CerP 32:1

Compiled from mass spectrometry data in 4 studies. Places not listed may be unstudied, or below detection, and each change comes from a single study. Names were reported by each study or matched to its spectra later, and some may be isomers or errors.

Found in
* blood serum (Homo sapiens): 1 study
* pancreatic cyst fluid (Homo sapiens): 1 study
* blood plasma (Homo sapiens): 1 study
* kidney (Mus musculus): 1 study